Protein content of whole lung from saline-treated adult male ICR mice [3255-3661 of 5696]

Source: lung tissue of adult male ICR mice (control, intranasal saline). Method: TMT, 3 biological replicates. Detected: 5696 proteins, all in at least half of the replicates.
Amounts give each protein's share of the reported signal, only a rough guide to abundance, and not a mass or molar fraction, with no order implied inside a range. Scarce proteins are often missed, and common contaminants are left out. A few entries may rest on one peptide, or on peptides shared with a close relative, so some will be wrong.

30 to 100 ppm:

| symbol | accession | protein name |
| --- | --- | --- |
| Aacs | Q9D2R0 | Acetoacetyl-CoA synthetase |
| Aamdc | Q8R0P4 | Mth938 domain-containing protein |
| Aarsd1 | Q3THG9 | Alanyl-tRNA editing protein Aarsd1 |
| Abhd12 | Q99LR1 | Lysophosphatidylserine lipase ABHD12 |
| Acot3 | Q9QYR7 | Acyl-coenzyme A thioesterase 3 |
| Acot8 | P58137 | Acyl-coenzyme A thioesterase 8 |
| Adam17 | Q9Z0F8 | Disintegrin and metalloproteinase domain-containing protein 17 |
| Adam9 | Q61072 | Disintegrin and metalloproteinase domain-containing protein 9 |
| Ado | Q6PDY2 | 2-aminoethanethiol dioxygenase |
| Adprh | P54923 | ADP-ribosylhydrolase ARH1 |
| Adrm1 | Q9JKV1 | Proteasomal ubiquitin receptor ADRM1 |
| Adss1 | P28650 | Adenylosuccinate synthetase isozyme 1 |
| Aebp1 | Q640N1 | Adipocyte enhancer-binding protein 1 |
| Ahcyl2 | Q68FL4 | Putative adenosylhomocysteinase 3 |
| Akap8 | Q9DBR0 | A-kinase anchor protein 8 |
| Akt2 | Q60823 | RAC-beta serine/threonine-protein kinase |
| Aldh1b1 | Q9CZS1 | Aldehyde dehydrogenase X, mitochondrial |
| Aldh5a1 | Q8BWF0 | Succinate-semialdehyde dehydrogenase, mitochondrial |
| Alg2 | Q9DBE8 | Alpha-1,3/1,6-mannosyltransferase ALG2 |
| Alox5 | P48999 | Polyunsaturated fatty acid 5-lipoxygenase |
| Alox8 | O35936 | Polyunsaturated fatty acid lipoxygenase ALOX8 |
| Anapc2 | Q8BZQ7 | Anaphase-promoting complex subunit 2 |
| Ankrd17 | Q99NH0 | Ankyrin repeat domain-containing protein 17 |
| Anxa9 | Q9JHQ0 | Annexin A9 |
| Arg2 | O08691 | Arginase-2, mitochondrial |
| Arhgef17 | Q80U35 | Rho guanine nucleotide exchange factor 17 |
| Arhgef40 | Q3UPH7 | Rho guanine nucleotide exchange factor 40 |
| Armc6 | Q8BNU0 | Armadillo repeat-containing protein 6 |
| Armh3 | Q6PD19 | Armadillo-like helical domain-containing protein 3 |
| Arpp19 | P56212 | cAMP-regulated phosphoprotein 19 |
| Art4 | Q9CRA0 | Ecto-ADP-ribosyltransferase 4 |
| Asl | Q91YI0 | Argininosuccinate lyase |
| Asrgl1 | Q8C0M9 | Isoaspartyl peptidase/L-asparaginase |
| Ate1 | Q9Z2A5 | Arginyl-tRNA--protein transferase 1 |
| Atp6v0c | P63082 | V-type proton ATPase 16 kDa proteolipid subunit c |
| Atp6v1f | Q9D1K2 | V-type proton ATPase subunit F |
| Atp7a | Q64430 | Copper-transporting ATPase 1 |
| Atp9a | O70228 | Probable phospholipid-transporting ATPase IIA |
| Atxn10 | P28658 | Ataxin-10 |
| Baiap2l1 | Q9DBJ3 | BAR/IMD domain-containing adapter protein 2-like 1 |
| Baz1b | Q9Z277 | Tyrosine-protein kinase BAZ1B |
| Bcl2l1 | Q64373 | Bcl-2-like protein 1 |
| Bcl2l13 | P59017 | Bcl-2-like protein 13 |
| Bcl7c | O08664 | B-cell CLL/lymphoma 7 protein family member C |
| Bid | P70444 | BH3-interacting domain death agonist |
| Birc6 | O88738 | Dual E2 ubiquitin-conjugating enzyme/E3 ubiquitin-protein ligase BIRC6 |
| Bles03 | Q8VD62 | UPF0696 protein C11orf68 homolog |
| Bloc1s3 | Q5U5M8 | Biogenesis of lysosome-related organelles complex 1 subunit 3 |
| Bltp3b | A2RSJ4 | Bridge-like lipid transfer protein family member 3B |
| Bmper | Q8CJ69 | BMP-binding endothelial regulator protein |
| Bsdc1 | Q80Y55 | BSD domain-containing protein 1 |
| Bub3 | Q9WVA3 | Mitotic checkpoint protein BUB3 |
| C1qc | Q02105 | Complement C1q subcomponent subunit C |
| C4bpa | P08607 | C4b-binding protein |
| Camsap2 | Q8C1B1 | Calmodulin-regulated spectrin-associated protein 2 |
| Casp1 | P29452 | Caspase-1 |
| Cbfb | Q08024 | Core-binding factor subunit beta |
| Ccdc124 | Q9D8X2 | Coiled-coil domain-containing protein 124 |
| Ccdc50 | Q810U5 | Coiled-coil domain-containing protein 50 |
| Ccdc68 | Q8BVC4 | Coiled-coil domain-containing protein 68 |
| Cd177 | Q8R2S8 | CD177 antigen |
| Cd1d1 | P11609 | Antigen-presenting glycoprotein CD1d1 |
| Cdc37 | Q61081 | Hsp90 co-chaperone Cdc37 |
| Cdc42bpa | Q3UU96 | Serine/threonine-protein kinase MRCK alpha |
| Ces2c | Q91WG0 | Acylcarnitine hydrolase |
| Cfap418 | Q3UJP5 | Cilia- and flagella-associated protein 418 |
| Ckmt2 | Q6P8J7 | Creatine kinase S-type, mitochondrial |
| Clasp1 | Q80TV8 | CLIP-associating protein 1 |
| Clec16a | Q80U30 | Protein CLEC16A |
| Cmklr1 | P97468 | Chemerin-like receptor 1 |
| Cnnm3 | Q32NY4 | Metal transporter CNNM3 |
| Cnpy3 | Q9DAU1 | Protein canopy homolog 3 |
| Cobll1 | Q3UMF0 | Cordon-bleu protein-like 1 |
| Cog4 | Q8R1U1 | Conserved oligomeric Golgi complex subunit 4 |
| Cog5 | Q8C0L8 | Conserved oligomeric Golgi complex subunit 5 |
| Cog8 | Q9JJA2 | Conserved oligomeric Golgi complex subunit 8 |
| Cops5 | O35864 | COP9 signalosome complex subunit 5 |
| Cpn1 | Q9JJN5 | Carboxypeptidase N catalytic chain |
| Crnkl1 | P63154 | Crooked neck-like protein 1 |
| Crocc | Q8CJ40 | Rootletin |
| Csnk2a2 | O54833 | Casein kinase II subunit alpha' |
| Ctcf | Q61164 | Transcriptional repressor CTCF |
| Ctdnep1 | Q3TP92 | CTD nuclear envelope phosphatase 1 |
| Ctdsp1 | P58466 | Carboxy-terminal domain RNA polymerase II polypeptide A small phosphatase 1 |
| Ctdspl2 | Q8BG15 | CTD small phosphatase-like protein 2 |
| Ctla2a | P12399 | Protein CTLA-2-alpha |
| Ctnnbl1 | Q9CWL8 | Beta-catenin-like protein 1 |
| Ctr9 | Q62018 | RNA polymerase-associated protein CTR9 homolog |
| Cyb561a3 | Q6P1H1 | Lysosomal membrane ascorbate-dependent ferrireductase CYB561A3 |
| Cyp20a1 | Q8BKE6 | Cytochrome P450 20A1 |
| Cyth1 | Q9QX11 | Cytohesin-1 |
| Dab2 | P98078 | Disabled homolog 2 |
| Dcp1a | Q91YD3 | mRNA-decapping enzyme 1A |
| Ddi2 | A2ADY9 | Protein DDI1 homolog 2 |
| Ddrgk1 | Q80WW9 | DDRGK domain-containing protein 1 |
| Ddx18 | Q8K363 | ATP-dependent RNA helicase DDX18 |
| Ddx49 | Q4FZF3 | Probable ATP-dependent RNA helicase DDX49 |
| Dffa | O54786 | DNA fragmentation factor subunit alpha |
| Dgkz | Q80UP3 | Diacylglycerol kinase zeta |
| Dhcr7 | O88455 | 7-dehydrocholesterol reductase |
| Diablo | Q9JIQ3 | Diablo IAP-binding mitochondrial protein |
| Dlg3 | P70175 | Disks large homolog 3 |
| Dock8 | Q8C147 | Dedicator of cytokinesis protein 8 |
| Dpp9 | Q8BVG4 | Dipeptidyl peptidase 9 |
| Dr1 | Q91WV0 | Protein Dr1 |
| Drap1 | Q9D6N5 | Dr1-associated corepressor |
| Drg2 | Q9QXB9 | Developmentally-regulated GTP-binding protein 2 |
| Dtd2 | Q8BHA3 | D-aminoacyl-tRNA deacylase 2 |
| Edc4 | Q3UJB9 | Enhancer of mRNA-decapping protein 4 |
| Elapor1 | A2AFS3 | Endosome/lysosome-associated apoptosis and autophagy regulator 1 |
| Eml4 | Q3UMY5 | Echinoderm microtubule-associated protein-like 4 |
| Endod1 | Q8C522 | Endonuclease domain-containing 1 protein |
| Epm2aip1 | Q8VEH5 | EPM2A-interacting protein 1 |
| Epn3 | Q91W69 | Epsin-3 |
| Erbin | Q80TH2 | Erbin |
| Erg | P81270 | Transcriptional regulator ERG |
| Erg28 | Q9ERY9 | Ergosterol biosynthetic protein 28 homolog |
| Evi5 | P97366 | Ecotropic viral integration site 5 protein |
| Exosc1 | Q9DAA6 | Exosome complex component CSL4 |
| Exosc7 | Q9D0M0 | Exosome complex exonuclease RRP42 |
| Fahd1 | Q8R0F8 | Oxaloacetate tautomerase FAHD1, mitochondrial |
| Faim | Q9WUD8 | Fas apoptotic inhibitory molecule 1 |
| Fam114a1 | Q9D281 | Protein Noxp20 |
| Fam210a | Q8BGY7 | Protein FAM210A |
| Farsa | Q8C0C7 | Phenylalanine--tRNA ligase alpha subunit |
| Fcer1g | P20491 | High affinity immunoglobulin epsilon receptor subunit gamma |
| Fcsk | Q7TMC8 | L-fucose kinase |
| Fhip2a | Q8CDM8 | FHF complex subunit HOOK interacting protein 2A |
| Fkbp7 | O54998 | Peptidyl-prolyl cis-trans isomerase FKBP7 |
| Fkbp8 | O35465 | Peptidyl-prolyl cis-trans isomerase FKBP8 |
| Fmnl3 | Q6ZPF4 | Formin-like protein 3 |
| Foxk1 | P42128 | Forkhead box protein K1 |
| Frmpd1 | A2AKB4 | FERM and PDZ domain-containing protein 1 |
| Fundc2 | Q9D6K8 | FUN14 domain-containing protein 2 |
| Fzd4 | Q61088 | Frizzled-4 |
| Gaa | P70699 | Lysosomal alpha-glucosidase |
| Gabarap | Q9DCD6 | Gamma-aminobutyric acid receptor-associated protein |
| Galnt11 | Q921L8 | Polypeptide N-acetylgalactosaminyltransferase 11 |
| Gatd1 | Q8BFQ8 | Glutamine amidotransferase-like class 1 domain-containing protein 1 |
| Gba1 | P17439 | Lysosomal acid glucosylceramidase |
| Gdap2 | Q9DBL2 | Ganglioside-induced differentiation-associated protein 2 |
| Glrx5 | Q80Y14 | Glutaredoxin-related protein 5, mitochondrial |
| Gnai1 | B2RSH2 | Guanine nucleotide-binding protein G(i) subunit alpha-1 |
| Gosr2 | O35166 | Golgi SNAP receptor complex member 2 |
| Gpld1 | O70362 | Phosphatidylinositol-glycan-specific phospholipase D |
| H2ac15 | Q8CGP7 | Histone H2A type 1-K |
| Hacd2 | Q9D3B1 | Very-long-chain (3R)-3-hydroxyacyl-CoA dehydratase 2 |
| Hck | P08103 | Tyrosine-protein kinase HCK |
| Hdac4 | Q6NZM9 | Histone deacetylase 4 |
| Hdac7 | Q8C2B3 | Histone deacetylase 7 |
| Hdgfl2 | Q3UMU9 | Hepatoma-derived growth factor-related protein 2 |
| Hectd1 | Q69ZR2 | E3 ubiquitin-protein ligase HECTD1 |
| Hmgcs2 | P54869 | Hydroxymethylglutaryl-CoA synthase, mitochondrial |
| Hook3 | Q8BUK6 | Protein Hook homolog 3 |
| Hs1bp3 | Q3TC93 | HCLS1-binding protein 3 |
| Htatsf1 | Q8BGC0 | 17S U2 SnRNP complex component HTATSF1 |
| Htra2 | Q9JIY5 | Serine protease HTRA2, mitochondrial |
| Hykk | Q5U5V2 | Hydroxylysine kinase |
| Ifitm3 | Q9CQW9 | Interferon-induced transmembrane protein 3 |
| Ikbkb | O88351 | Inhibitor of nuclear factor kappa-B kinase subunit beta |
| Ints3 | Q7TPD0 | Integrator complex subunit 3 |
| Irf2bp2 | E9Q1P8 | Interferon regulatory factor 2-binding protein 2 |
| Isg20 | Q9JL16 | Interferon-stimulated gene 20 kDa protein |
| Iws1 | Q8C1D8 | Protein IWS1 homolog |
| Jcad | Q5DTX6 | Junctional cadherin 5-associated protein |
| Jph2 | Q9ET78 | Junctophilin-2 |
| Keap1 | Q9Z2X8 | Kelch-like ECH-associated protein 1 |
| Kif13a | Q9EQW7 | Kinesin-like protein KIF13A |
| Lars2 | Q8VDC0 | Probable leucine--tRNA ligase, mitochondrial |
| Lbp | Q61805 | Lipopolysaccharide-binding protein |
| Lclat1 | Q3UN02 | Lysocardiolipin acyltransferase 1 |
| Lcp2 | Q60787 | Lymphocyte cytosolic protein 2 |
| Llgl1 | Q80Y17 | Lethal(2) giant larvae protein homolog 1 |
| Lmf2 | Q8C3X8 | Lipase maturation factor 2 |
| Loxl1 | P97873 | Lysyl oxidase homolog 1 |
| Lpgat1 | Q91YX5 | Acyl-CoA:lysophosphatidylglycerol acyltransferase 1 |
| Lrch1 | P62046 | Leucine-rich repeat and calponin homology domain-containing protein 1 |
| Lrrc40 | Q9CRC8 | Leucine-rich repeat-containing protein 40 |
| Lrrc8c | Q8R502 | Volume-regulated anion channel subunit LRRC8C |
| Lsm3 | P62311 | U6 snRNA-associated Sm-like protein LSm3 |
| Lsm4 | Q9QXA5 | U6 snRNA-associated Sm-like protein LSm4 |
| Ltbp4 | Q8K4G1 | Latent-transforming growth factor beta-binding protein 4 |
| Ltn1 | Q6A009 | E3 ubiquitin-protein ligase listerin |
| Luc7l3 | Q5SUF2 | Luc7-like protein 3 |
| Ly6e | Q64253 | Lymphocyte antigen 6E |
| Lyar | Q08288 | Cell growth-regulating nucleolar protein |
| Lypla1 | P97823 | Acyl-protein thioesterase 1 |
| Mafg | O54790 | Transcription factor MafG |
| Mamdc2 | Q8CG85 | MAM domain-containing protein 2 |
| Man2a1 | P27046 | Alpha-mannosidase 2 |
| Map1b | P14873 | Microtubule-associated protein 1B |
| Map1lc3b | Q9CQV6 | Microtubule-associated protein 1 light chain 3 beta |
| Map7 | O88735 | Ensconsin |
| Mapkap1 | Q8BKH7 | Target of rapamycin complex 2 subunit MAPKAP1 |
| Mark2 | Q05512 | Serine/threonine-protein kinase MARK2 |
| Mark3 | Q03141 | MAP/microtubule affinity-regulating kinase 3 |
| Mavs | Q8VCF0 | Mitochondrial antiviral-signaling protein |
| Mbd2 | Q9Z2E1 | Methyl-CpG-binding domain protein 2 |
| Mbl2 | P41317 | Mannose-binding protein C |
| Mboat7 | Q8CHK3 | Membrane-bound acylglycerophosphatidylinositol O-acyltransferase MBOAT7 |
| Mcm6 | P97311 | DNA replication licensing factor MCM6 |
| Mcur1 | Q9CXD6 | Mitochondrial calcium uniporter regulator 1 |
| Mff | Q6PCP5 | Mitochondrial fission factor |
| Mmab | Q9D273 | Corrinoid adenosyltransferase MMAB |
| Mmp8 | O70138 | Neutrophil collagenase |
| Mocs2 | Q9Z224 | Molybdopterin synthase sulfur carrier subunit |
| Mocs3 | A2BDX3 | Adenylyltransferase and sulfurtransferase MOCS3 |
| Mpp7 | Q8BVD5 | MAGUK p55 subfamily member 7 |
| Mri1 | Q9CQT1 | Methylthioribose-1-phosphate isomerase |
| Mrpl44 | Q9CY73 | Large ribosomal subunit protein mL44 |
| Msto1 | Q2YDW2 | Protein misato homolog 1 |
| mt-Co3 | P00416 | Cytochrome c oxidase subunit 3 |
| mt-Nd2 | P03893 | NADH-ubiquinone oxidoreductase chain 2 |
| Mtmr10 | Q7TPM9 | Myotubularin-related protein 10 |
| Mvk | Q9R008 | Mevalonate kinase |
| Mycbp2 | Q7TPH6 | E3 ubiquitin-protein ligase MYCBP2 |
| Myef2 | Q8C854 | Myelin expression factor 2 |
| Myl7 | Q9QVP4 | Myosin regulatory light chain 2, atrial isoform |
| Myo1g | Q5SUA5 | Unconventional myosin-Ig |
| Napg | Q9CWZ7 | Gamma-soluble NSF attachment protein |
| Napsa | O09043 | Napsin-A |
| Nat2 | P50295 | Arylamine N-acetyltransferase 2 |
| Ncbp1 | Q3UYV9 | Nuclear cap-binding protein subunit 1 |
| Nckap1l | Q8K1X4 | Nck-associated protein 1-like |
| Ncoa5 | Q91W39 | Nuclear receptor coactivator 5 |
| Ndnf | Q8C119 | Protein NDNF |
| Ndufa3 | Q9CQ91 | NADH dehydrogenase [ubiquinone] 1 alpha subcomplex subunit 3 |
| Ndufaf2 | Q59J78 | NADH dehydrogenase [ubiquinone] 1 alpha subcomplex assembly factor 2 |
| Ndufaf4 | Q9D1H6 | NADH dehydrogenase [ubiquinone] 1 alpha subcomplex assembly factor 4 |
| Ndufb6 | Q3UIU2 | NADH dehydrogenase [ubiquinone] 1 beta subcomplex subunit 6 |
| Nectin2 | P32507 | Nectin-2 |
| Nemf | Q8CCP0 | Ribosome quality control complex subunit NEMF |
| Nenf | Q9CQ45 | Neudesin |
| Nfic | P70255 | Nuclear factor 1 C-type |
| Nipbl | Q6KCD5 | Nipped-B-like protein |
| Npr3 | P70180 | Atrial natriuretic peptide receptor 3 |
| Nrbp2 | Q91V36 | Nuclear receptor-binding protein 2 |
| Nsd1 | O88491 | Histone-lysine N-methyltransferase, H3 lysine-36 specific |
| Nt5c3a | Q9D020 | Cytosolic 5'-nucleotidase 3A |
| Nt5c3b | Q3UFY7 | 7-methylguanosine phosphate-specific 5'-nucleotidase |
| Ntn1 | O09118 | Netrin-1 |
| Nudcd3 | Q8R1N4 | NudC domain-containing protein 3 |
| Nudt2 | P56380 | Bis(5'-nucleosyl)-tetraphosphatase [asymmetrical] |
| Nudt5 | Q9JKX6 | ADP-sugar pyrophosphatase |
| Nudt9 | Q8BVU5 | ADP-ribose pyrophosphatase, mitochondrial |
| Nup188 | Q6ZQH8 | Nucleoporin NUP188 |
| Nup50 | Q9JIH2 | Nuclear pore complex protein Nup50 |
| Otulin | Q3UCV8 | Ubiquitin thioesterase otulin |
| Oxr1 | Q4KMM3 | Oxidation resistance protein 1 |
| Pald1 | P70261 | Paladin |
| Papss2 | O88428 | Bifunctional 3'-phosphoadenosine 5'-phosphosulfate synthase 2 |
| Parg | O88622 | Poly(ADP-ribose) glycohydrolase |
| Parp14 | Q2EMV9 | Protein mono-ADP-ribosyltransferase PARP14 |
| Pccb | Q99MN9 | Propionyl-CoA carboxylase beta chain, mitochondrial |
| Pcm1 | Q9R0L6 | Pericentriolar material 1 protein |
| Pcolce | Q61398 | Procollagen C-endopeptidase enhancer 1 |
| Pdlim4 | P70271 | PDZ and LIM domain protein 4 |
| Pdxdc1 | Q99K01 | Pyridoxal-dependent decarboxylase domain-containing protein 1 |
| Pdxk | Q8K183 | Pyridoxal kinase |
| Pex14 | Q9R0A0 | Peroxisomal membrane protein PEX14 |
| Pfdn5 | Q9WU28 | Prefoldin subunit 5 |
| Phactr1 | Q2M3X8 | Phosphatase and actin regulator 1 |
| Pik3c2a | Q61194 | Phosphatidylinositol 4-phosphate 3-kinase C2 domain-containing subunit alpha |
| Pik3ca | P42337 | Phosphatidylinositol 4,5-bisphosphate 3-kinase catalytic subunit alpha isoform |
| Pik3r4 | Q8VD65 | Phosphoinositide 3-kinase regulatory subunit 4 |
| Pin4 | Q9CWW6 | Peptidyl-prolyl cis-trans isomerase NIMA-interacting 4 |
| Pitpnc1 | Q8K4R4 | Cytoplasmic phosphatidylinositol transfer protein 1 |
| Pkp3 | Q9QY23 | Plakophilin-3 |
| Plekho2 | Q8K124 | Pleckstrin homology domain-containing family O member 2 |
| Plod3 | Q9R0E1 | Multifunctional procollagen lysine hydroxylase and glycosyltransferase LH3 |
| Plxna1 | P70206 | Plexin-A1 |
| Pm20d1 | Q8C165 | N-fatty-acyl-amino acid synthase/hydrolase PM20D1 |
| Pmvk | Q9D1G2 | Phosphomevalonate kinase |
| Pofut2 | Q8VHI3 | GDP-fucose protein O-fucosyltransferase 2 |
| Poldip3 | Q8BG81 | Polymerase delta-interacting protein 3 |
| Polr2d | Q9D7M8 | DNA-directed RNA polymerase II subunit RPB4 |
| Polr2g | P62488 | DNA-directed RNA polymerase II subunit RPB7 |
| Ppig | A2AR02 | Peptidyl-prolyl cis-trans isomerase G |
| Ppil1 | Q9D0W5 | Peptidyl-prolyl cis-trans isomerase-like 1 |
| Ppp1cb | P62141 | Serine/threonine-protein phosphatase PP1-beta catalytic subunit |
| Ppp1r14a | Q91VC7 | Protein phosphatase 1 regulatory subunit 14A |
| Ppp1r8 | Q8R3G1 | Nuclear inhibitor of protein phosphatase 1 |
| Ppp1r9b | Q6R891 | Neurabin-2 |
| Ppp4r1 | Q8K2V1 | Serine/threonine-protein phosphatase 4 regulatory subunit 1 |
| Prkci | Q62074 | Protein kinase C iota type |
| Prpsap1 | Q9D0M1 | Phosphoribosyl pyrophosphate synthase-associated protein 1 |
| Prrc2a | Q7TSC1 | Protein PRRC2A |
| Psmd10 | Q9Z2X2 | 26S proteasome non-ATPase regulatory subunit 10 |
| Ptges | Q9JM51 | Prostaglandin E synthase |
| Ptk2b | Q9QVP9 | Protein-tyrosine kinase 2-beta |
| Ptprb | B2RU80 | Receptor-type tyrosine-protein phosphatase beta |
| Ptprg | Q05909 | Receptor-type tyrosine-protein phosphatase gamma |
| Ptprm | P28828 | Receptor-type tyrosine-protein phosphatase mu |
| Pttg1ip | Q8R143 | Pituitary tumor-transforming gene 1 protein-interacting protein |
| Pxdn | Q3UQ28 | Peroxidasin homolog |
| Q3TQI7 | Q3TQI7 | Splicing factor C9orf78 homolog |
| Q80X32 | Q80X32 | UPF0461 protein C5orf24 homolog |
| Rab3gap1 | Q80UJ7 | Rab3 GTPase-activating protein catalytic subunit |
| Rab4a | P56371 | Ras-related protein Rab-4A |
| Rabep1 | O35551 | Rab GTPase-binding effector protein 1 |
| Ranbp3 | Q9CT10 | Ran-binding protein 3 |
| Rassf2 | Q8BMS9 | Ras association domain-containing protein 2 |
| Rbm26 | Q6NZN0 | RNA-binding protein 26 |
| Rdh11 | Q9QYF1 | Retinol dehydrogenase 11 |
| Recql | Q9Z129 | ATP-dependent DNA helicase Q1 |
| Relch | Q148V7 | RAB11-binding protein RELCH |
| Retsat | Q64FW2 | All-trans-retinol 13,14-reductase |
| Rftn1 | Q6A0D4 | Raftlin |
| Rgs3 | Q9DC04 | Regulator of G-protein signaling 3 |
| Rin2 | Q9D684 | Ras and Rab interactor 2 |
| Rnf141 | Q99MB7 | RING finger protein 141 |
| Rnf214 | Q8BFU3 | RING finger protein 214 |
| Robo2 | Q7TPD3 | Roundabout homolog 2 |
| Rptor | Q8K4Q0 | Regulatory-associated protein of mTOR |
| Rrp9 | Q91WM3 | U3 small nucleolar RNA-interacting protein 2 |
| Rsu1 | Q01730 | Ras suppressor protein 1 |
| RtcA | Q9D7H3 | RNA 3'-terminal phosphate cyclase |
| Rtkn2 | Q14B46 | Rhotekin-2 |
| Rufy1 | Q8BIJ7 | RUN and FYVE domain-containing protein 1 |
| Ruvbl2 | Q9WTM5 | RuvB-like 2 |
| Saa4 | P31532 | Serum amyloid A-4 protein |
| Safb | D3YXK2 | Scaffold attachment factor B1 |
| Sart3 | Q9JLI8 | Spliceosome associated factor 3, U4/U6 recycling protein |
| Sbf1 | Q6ZPE2 | Myotubularin-related protein 5 |
| Scarb1 | Q61009 | Scavenger receptor class B member 1 |
| Scrib | Q80U72 | Protein scribble homolog |
| Sdc4 | O35988 | Syndecan-4 |
| Sdf2l1 | Q9ESP1 | Stromal cell-derived factor 2-like protein 1 |
| Sec24a | Q3U2P1 | Protein transport protein Sec24A |
| Selenoo | Q9DBC0 | Protein adenylyltransferase SelO, mitochondrial |
| Selenow | P63300 | Selenoprotein W |
| Sephs1 | Q8BH69 | Selenide, water dikinase 1 |
| Serpine2 | Q07235 | Glia-derived nexin |
| Sestd1 | Q80UK0 | SEC14 domain and spectrin repeat-containing protein 1 |
| Sf3a2 | Q62203 | Splicing factor 3A subunit 2 |
| Sfn | O70456 | 14-3-3 protein sigma |
| Sfxn1 | Q99JR1 | Sideroflexin-1 |
| Sgcd | P82347 | Delta-sarcoglycan |
| Sh3bp1 | P55194 | SH3 domain-binding protein 1 |
| Sh3kbp1 | Q8R550 | SH3 domain-containing kinase-binding protein 1 |
| She | Q8BSD5 | SH2 domain-containing adapter protein E |
| Sidt2 | Q8CIF6 | SID1 transmembrane family member 2 |
| Slc12a9 | Q99MR3 | Solute carrier family 12 member 9 |
| Slc15a4 | Q91W98 | Solute carrier family 15 member 4 |
| Slc23a2 | Q9EPR4 | Solute carrier family 23 member 2 |
| Slc27a4 | Q91VE0 | Long-chain fatty acid transport protein 4 |
| Slc2a1 | P17809 | Solute carrier family 2, facilitated glucose transporter member 1 |
| Slc35e1 | Q8CD26 | Solute carrier family 35 member E1 |
| Slmap | Q3URD3 | Sarcolemmal membrane-associated protein |
| Snw1 | Q9CSN1 | SNW domain-containing protein 1 |
| Sparcl1 | P70663 | SPARC-like protein 1 |
| Sppl2a | Q9JJF9 | Signal peptide peptidase-like 2A |
| Srp54 | P14576 | Signal recognition particle subunit SRP54 |
| Srp9 | P49962 | Signal recognition particle 9 kDa protein |
| Stat2 | Q9WVL2 | Signal transducer and activator of transcription 2 |
| Stau1 | Q9Z108 | Double-stranded RNA-binding protein Staufen homolog 1 |
| Stk10 | O55098 | Serine/threonine-protein kinase 10 |
| Sun1 | Q9D666 | SUN domain-containing protein 1 |
| Syk | P48025 | Tyrosine-protein kinase SYK |
| Syne2 | Q6ZWQ0 | Nesprin-2 |
| Tagln3 | Q9R1Q8 | Transgelin-3 |
| Tanc1 | Q0VGY8 | Protein TANC1 |
| Tbc1d23 | Q8K0F1 | TBC1 domain family member 23 |
| Tbxa2r | P30987 | Thromboxane A2 receptor |
| Thoc2 | B1AZI6 | THO complex subunit 2 |
| Thyn1 | Q91YJ3 | Thymocyte nuclear protein 1 |
| Timm9 | Q9WV98 | Mitochondrial import inner membrane translocase subunit Tim9 |
| Tkfc | Q8VC30 | Triokinase/FMN cyclase |
| Tmed5 | Q9CXE7 | Transmembrane emp24 domain-containing protein 5 |
| Tmem214 | Q8BM55 | Transmembrane protein 214 |
| Tmem245 | B1AZA5 | Transmembrane protein 245 |
| Tmem63a | Q91YT8 | Mechanosensitive cation channel TMEM63A |
| Tmx2 | Q9D710 | Thioredoxin-related transmembrane protein 2 |
| Tomm20 | Q9DCC8 | Mitochondrial import receptor subunit TOM20 homolog |
| Top3b | Q9Z321 | DNA topoisomerase 3-beta-1 |
| Tor1b | Q9ER41 | Torsin-1B |
| Tprkb | Q8QZZ7 | EKC/KEOPS complex subunit Tprkb |
| Trim47 | Q8C0E3 | E3 ubiquitin-protein ligase TRIM47 |
| Trip10 | Q8CJ53 | Cdc42-interacting protein 4 |
| Trip12 | G5E870 | E3 ubiquitin-protein ligase TRIP12 |
| Tsc22d1 | P62500 | TSC22 domain family protein 1 |
| Tsfm | Q9CZR8 | Elongation factor Ts, mitochondrial |
| Ttc7b | E9Q6P5 | Tetratricopeptide repeat protein 7B |
| Tubg1 | P83887 | Tubulin gamma-1 chain |
| Tut7 | Q5BLK4 | Terminal uridylyltransferase 7 |
| Tyk2 | Q9R117 | Non-receptor tyrosine-protein kinase TYK2 |
| Ube2v2 | Q9D2M8 | Ubiquitin-conjugating enzyme E2 variant 2 |
| Ube3a | O08759 | Ubiquitin-protein ligase E3A |
| Ube4a | E9Q735 | Ubiquitin conjugation factor E4 A |
| Ufsp2 | Q99K23 | Ufm1-specific protease 2 |
| Usp10 | P52479 | Ubiquitin carboxyl-terminal hydrolase 10 |
| Uvrag | Q8K245 | UV radiation resistance-associated protein |
| Vasn | Q9CZT5 | Vasorin |
| Vps16 | Q920Q4 | Vacuolar protein sorting-associated protein 16 homolog |
| Vps18 | Q8R307 | Vacuolar protein sorting-associated protein 18 homolog |
| Vps26c | O35075 | Vacuolar protein sorting-associated protein 26C |
| Vps28 | Q9D1C8 | Vacuolar protein sorting-associated protein 28 homolog |
| Wdr91 | Q7TMQ7 | WD repeat-containing protein 91 |
| Wwc1 | Q5SXA9 | Protein KIBRA |
| Xpo4 | Q9ESJ0 | Exportin-4 |
| Xpo5 | Q924C1 | Exportin-5 |
| Xpot | Q9CRT8 | Exportin-T |
| Yme1l1 | O88967 | ATP-dependent zinc metalloprotease YME1L1 |
| Zbtb8os | Q505B7 | Protein archease |
| Zc3h18 | Q0P678 | Zinc finger CCCH domain-containing protein 18 |
| Zfr | O88532 | Zinc finger RNA-binding protein |
| Zranb2 | Q9R020 | Zinc finger Ran-binding domain-containing protein 2 |